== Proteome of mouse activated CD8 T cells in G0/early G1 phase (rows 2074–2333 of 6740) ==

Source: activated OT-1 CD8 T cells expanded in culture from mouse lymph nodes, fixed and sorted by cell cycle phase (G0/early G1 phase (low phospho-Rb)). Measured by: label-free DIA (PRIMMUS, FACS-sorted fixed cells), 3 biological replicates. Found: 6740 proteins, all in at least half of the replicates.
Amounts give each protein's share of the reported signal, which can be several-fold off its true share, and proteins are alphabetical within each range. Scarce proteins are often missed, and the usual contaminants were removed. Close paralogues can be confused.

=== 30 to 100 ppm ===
Alanyl-tRNA editing protein Aarsd1 (Aarsd1); ATP-binding cassette sub-family B member 6 (Abcb6); Alpha-actinin-1 (Actn1); Mitochondrial inner membrane m-AAA protease component AFG3L2 (Afg3l2); Acylglycerol kinase, mitochondrial (Agk); Protein argonaute-2 (Ago2); A-kinase anchor protein 13 (Akap13); Aldehyde dehydrogenase, mitochondrial (Aldh2); AP-3 complex subunit delta-1 (Ap3d1); Rho GTPase-activating protein 17 (Arhgap17); Rho GTPase-activating protein 27 (Arhgap27); E3 ubiquitin-protein ligase ARIH1 (Arih1); Armadillo repeat-containing protein 10 (Armc10); Armadillo repeat-containing protein 6 (Armc6); Ubiquitin-like modifier-activating enzyme ATG7 (Atg7); ATP synthase F(0) complex subunit C1, mitochondrial (Atp5mc1); ATP synthase F(0) complex subunit j, mitochondrial (Atp5mj); Transcriptional regulator ATRX (Atrx); Lipid droplet-regulating VLDL assembly factor AUP1 (Aup1); Dual E2 ubiquitin-conjugating enzyme/E3 ubiquitin-protein ligase BIRC6 (Birc6).
3'(2'),5'-bisphosphate nucleotidase 1 (Bpnt1); BRO1 domain-containing protein BROX (Brox); Mitotic checkpoint serine/threonine-protein kinase BUB1 (Bub1); Nuclear nucleic acid-binding protein C1D (C1d); Calpastatin (Cast); E3 ubiquitin-protein ligase CBL-B (Cblb); Carbonyl reductase [NADPH] 1 (Cbr1); Coiled-coil and C2 domain-containing protein 1B (Cc2d1b); PAT complex subunit CCDC47 (Ccdc47); Coiled-coil domain-containing protein 9 (Ccdc9); T-cell-specific surface glycoprotein CD28 (Cd28); T-cell surface glycoprotein CD5 (Cd5); Cell division cycle protein 23 homolog (Cdc23); Cyclin-dependent kinase 4 (Cdk4); Cyclin-dependent kinase 5 (Cdk5); Centromere-associated protein E (Cenpe); Centrosomal protein of 55 kDa (Cep55); Chromatin assembly factor 1 subunit B (Chaf1b); Charged multivesicular body protein 2a (Chmp2a); Chromatin accessibility complex protein 1 (Chrac1).
CDGSH iron-sulfur domain-containing protein 1 (Cisd1); Polyribonucleotide 5'-hydroxyl-kinase Clp1 (Clp1); ATP-dependent Clp protease proteolytic subunit, mitochondrial (Clpp); Cap-specific mRNA (nucleoside-2'-O-)-methyltransferase 1 (Cmtr1); Metal transporter CNNM2 (Cnnm2); CCR4-NOT transcription complex subunit 9 (Cnot9); Cytochrome c oxidase assembly factor 3 homolog, mitochondrial (Coa3); Bifunctional coenzyme A synthase (Coasy); COMM domain-containing protein 2 (Commd2); COMM domain-containing protein 3 (Commd3); COP9 signalosome complex subunit 5 (Cops5); Complement component receptor 1-like protein (Cr1l); Cytokine receptor-like factor 3 (Crlf3); Dihydropyrimidinase-related protein 1 (Crmp1); Casein kinase II subunit alpha' (Csnk2a2); RNA polymerase II subunit A C-terminal domain phosphatase (Ctdp1); RNA polymerase-associated protein CTR9 homolog (Ctr9); Cullin-2 (Cul2); Cullin-5 (Cul5); Cytochrome b-245 chaperone 1 (Cybc1).
Acyl-CoA-binding protein (Dbi); Lariat debranching enzyme (Dbr1); Protein DDI1 homolog 2 (Ddi2); Differentially expressed in FDCP 6 (Def6); Dehydrogenase/reductase SDR family member 1 (Dhrs1); Dehydrogenase/reductase SDR family member 7 (Dhrs7); ATP-dependent RNA helicase DHX29 (Dhx29); ATP-dependent DNA/RNA helicase DHX36 (Dhx36); Dimethyladenosine transferase (Dimt1); DnaJ homolog subfamily C member 1 (Dnajc1); Docking protein 2 (Dok2); 2-(3-amino-3-carboxypropyl)histidine synthase subunit 2 (Dph2); Cytoplasmic dynein 1 light intermediate chain 2 (Dync1li2); Transcription factor E2F4 (E2f4); Enhancer of mRNA-decapping protein 3 (Edc3); Polycomb protein EED (Eed); Elongation factor-like GTPase 1 (Efl1); Elongator complex protein 2 (Elp2); Protein 4.1 (Epb41); Epsin-1 (Epn1).
Endoplasmic reticulum metallopeptidase 1 (Ermp1); Exocyst complex component 3 (Exoc3); Exocyst complex component 4 (Exoc4); FAS-associated factor 1 (Faf1); Protein FAM133B (Fam133b); Protein FAM98A (Fam98a); NADPH:adrenodoxin oxidoreductase, mitochondrial (Fdxr); Four and a half LIM domains protein 3 (Fhl3); FK506-binding protein 15 (Fkbp15); Polypeptide N-acetylgalactosaminyltransferase 2 (Galnt2); Glutamine amidotransferase-like class 1 domain-containing protein 3, mitochondrial (Gatd3); GDP-L-fucose synthase (Gfus); GTPase IMAP family member 9 (Gimap9); Glycosylated lysosomal membrane protein (Glmp); Mannose-1-phosphate guanylyltransferase regulatory subunit alpha (Gmppa); Nucleolar GTP-binding protein 2 (Gnl2); Glycerol-3-phosphate dehydrogenase 1-like protein (Gpd1l); Glutathione peroxidase 1 (Gpx1); General transcription factor 3C polypeptide 5 (Gtf3c5); Histone H1t (H1-6).
Histone H2B type 1-K (H2bc12); Histone deacetylase 7 (Hdac7); Hepatoma-derived growth factor-related protein 2 (Hdgfl2); 3'-5' exoribonuclease HELZ2 (Helz2); Probable E3 ubiquitin-protein ligase HERC4 (Herc4); Protein HGH1 homolog (Hgh1); Protein Hikeshi (Hikeshi); Heterogeneous nuclear ribonucleoprotein H2 (Hnrnph2); Hydroxysteroid dehydrogenase-like protein 2 (Hsdl2); Importin-9 (Ipo9); Interferon regulatory factor 2-binding protein 2 (Irf2bp2); Inosine triphosphate pyrophosphatase (Itpa); Intersectin-2 (Itsn2); Lysine-specific demethylase 2A (Kdm2a); Lysine-specific demethylase 4B (Kdm4b); Chromosome-associated kinesin KIF4 (Kif4); Kelch-like protein 6 (Klhl6); Importin subunit alpha-5 (Kpna1); LINE-1 type transposase domain-containing protein 1 (L1td1); Protein lin-7 homolog C (Lin7c).
Lipase maturation factor 2 (Lmf2); DISP complex protein LRCH3 (Lrch3); Mannosyl-oligosaccharide 1,2-alpha-mannosidase IA (Man1a1); Dual specificity mitogen-activated protein kinase kinase 3 (Map2k3); Mitogen-activated protein kinase kinase kinase kinase 1 (Map4k1); Mitogen-activated protein kinase kinase kinase kinase 4 (Map4k4); Meiosis regulator and mRNA stability factor 1 (Marf1); Serine/threonine-protein kinase MARK2 (Mark2); Methyl-CpG-binding domain protein 3 (Mbd3); Alpha-1,6-mannosyl-glycoprotein 2-beta-N-acetylglucosaminyltransferase (Mgat2); MORC family CW-type zinc finger protein 3 (Morc3); Mannose-P-dolichol utilization defect 1 protein (Mpdu1); Large ribosomal subunit protein uL22m (Mrpl22); Large ribosomal subunit protein bL28m (Mrpl28); Large ribosomal subunit protein uL4m (Mrpl4); Small ribosomal subunit protein mS22 (Mrps22); Small ribosomal subunit protein mS34 (Mrps34); Small ribosomal subunit protein uS5m (Mrps5); Mitochondrial amidoxime reducing component 2 (Mtarc2); E3 ubiquitin-protein ligase MYCBP2 (Mycbp2).
N-alpha-acetyltransferase 20 (Naa20); N-alpha-acetyltransferase 35, NatC auxiliary subunit (Naa35); Nuclear receptor coactivator 5 (Ncoa5); NADH dehydrogenase [ubiquinone] iron-sulfur protein 5 (Ndufs5); NADH dehydrogenase [ubiquinone] flavoprotein 2, mitochondrial (Ndufv2); E3 ubiquitin-protein ligase NEDD4 (Nedd4); Neuroepithelial cell-transforming gene 1 protein (Net1); NFU1 iron-sulfur cluster scaffold homolog, mitochondrial (Nfu1); Peptide-N(4)-(N-acetyl-beta-glucosaminyl)asparagine amidase (Ngly1); Protein NipSnap homolog 1 (Nipsnap1); Ribosome biogenesis protein NOP53 (Nop53); Nucleoporin Nup43 (Nup43); Nucleoporin p58/p45 (Nup58); Oxysterol-binding protein 1 (Osbp); tRNA N6-adenosine threonylcarbamoyltransferase (Osgep); Phosphoprotein associated with glycosphingolipid-enriched microdomains 1 (Pag1); Paralemmin-3 (Palm3); Poly(A)-specific ribonuclease PARN (Parn); Protein mono-ADP-ribosyltransferase PARP10 (Parp10); Protein-L-isoaspartate(D-aspartate) O-methyltransferase (Pcmt1).
Ethanolamine-phosphate cytidylyltransferase (Pcyt2); PDZ and LIM domain protein 5 (Pdlim5); 3-phosphoinositide-dependent protein kinase 1 (Pdpk1); Serine/threonine-protein phosphatase PGAM5, mitochondrial (Pgam5); Phosphatidylinositol 4-kinase alpha (Pi4ka); GPI-anchor transamidase component PIGS (Pigs); PIH1 domain-containing protein 1 (Pih1d1); 1-phosphatidylinositol 4,5-bisphosphate phosphodiesterase eta-1 (Plch1); Bifunctional polynucleotide phosphatase/kinase (Pnkp); DNA polymerase delta subunit 2 (Pold2); DNA-directed RNA polymerase II subunit RPB7 (Polr2g); DNA-directed RNA polymerase III subunit RPC6 (Polr3f); Peptidyl-prolyl cis-trans isomerase-like 3 (Ppil3); Protein phosphatase 1F (Ppm1f); Protein phosphatase 1H (Ppm1h); Protoporphyrinogen oxidase (Ppox); Nuclear inhibitor of protein phosphatase 1 (Ppp1r8); Serine/threonine-protein phosphatase 4 regulatory subunit 3A (Ppp4r3a); DNA primase small subunit (Prim1); DNA primase large subunit (Prim2).
Serine/threonine-protein kinase PRP4 homolog (Prp4k); Small ribosomal subunit protein mS39 (Ptcd3); Protein-tyrosine kinase 2-beta (Ptk2b); Pumilio homolog 2 (Pum2); Pseudouridylate synthase 1 homolog (Pus1); Ras-related protein Rab-5A (Rab5a); Retinoblastoma-like protein 1 (Rbl1); RNA-binding protein 26 (Rbm26); RNA-binding protein 27 (Rbm27); RNA-binding motif protein, X chromosome (Rbmx); REST corepressor 1 (Rcor1); CapZ-interacting protein (Rcsd1); Transcription factor p65 (Rela); Antiviral innate immune response receptor RIG-I (Rigi); E3 ubiquitin-protein ligase BRE1A (Rnf20); Ribosomal RNA-processing protein 7 homolog A (Rrp7a); Ribosomal RNA-processing protein 8 (Rrp8); Lysosome membrane protein 2 (Scarb2); Sec1 family domain-containing protein 1 (Scfd1); N-terminal kinase-like protein (Scyl1).
Epimerase family protein SDR39U1 (Sdr39u1); Translocation protein SEC62 (Sec62); Nucleoporin SEH1 (Seh1l); Sentrin-specific protease 3 (Senp3); Signal-induced proliferation-associated protein 1 (Sipa1); Signaling threshold-regulating transmembrane adapter 1 (Sit1); Schlafen family member 2 (Slfn2); Mothers against decapentaplegic homolog 2 (Smad2); Small acidic protein (Smap); Survival motor neuron protein (Smn1); Synaptosomal-associated protein 29 (Snap29); Sperm-associated antigen 7 (Spag7); Splicing regulatory glutamine/lysine-rich protein 1 (Srek1); Signal recognition particle 9 kDa protein (Srp9); SRSF protein kinase 2 (Srpk2); Signal recognition particle receptor subunit alpha (Srpra); Signal recognition particle receptor subunit beta (Srprb); Single-stranded DNA-binding protein 3 (Ssbp3); RNA polymerase II subunit A C-terminal domain phosphatase SSU72 (Ssu72); Signal transducer and activator of transcription 5B (Stat5b).
Striatin-3 (Strn3); Syntaxin-8 (Stx8); Switch-associated protein 70 (Swap70); Tax1-binding protein 1 homolog (Tax1bp1); TBC1 domain family member 20 (Tbc1d20); Tubulin-specific chaperone D (Tbcd); Transducin beta-like protein 2 (Tbl2); THO complex subunit 3 (Thoc3); THO complex subunit 7 homolog (Thoc7); Transmembrane emp24 domain-containing protein 2 (Tmed2); Transmembrane protein 115 (Tmem115); Transmembrane protein 214 (Tmem214); Thymosin beta-10 (Tmsb10); TOX high mobility group box family member 4 (Tox4); Pachytene checkpoint protein 2 homolog (Trip13); Translin-associated protein X (Tsnax); Thymidylate synthase (Tyms); NEDD8-activating enzyme E1 catalytic subunit (Uba3); UBX domain-containing protein 4 (Ubxn4); Ubiquitin carboxyl-terminal hydrolase isozyme L3 (Uchl3).
Uridine-cytidine kinase 2 (Uck2); Ubiquitin carboxyl-terminal hydrolase 10 (Usp10); Ubiquitin carboxyl-terminal hydrolase 47 (Usp47); Small subunit processome component 20 homolog (Utp20); Deubiquitinating protein VCPIP1 (Vcpip1); pre-mRNA 3' end processing protein WDR33 (Wdr33); WD repeat-containing protein 75 (Wdr75); WD repeat-containing protein 89 (Wdr89); Pre-mRNA-splicing factor SYF1 (Xab2); DNA repair protein complementing XP-C cells homolog (Xpc); Exportin-4 (Xpo4); 5'-3' exoribonuclease 1 (Xrn1); YTH domain-containing protein 1 (Ythdc1); YTH domain-containing family protein 3 (Ythdf3); Z-DNA-binding protein 1 (Zbp1); Zinc finger CCCH domain-containing protein 18 (Zc3h18); Zinc finger protein 22 (Znf22); Zinc finger protein 414 (Znf414); Zinc finger protein 593 (Znf593); Cytoplasmic 60S subunit biogenesis factor ZNF622 (Znf622).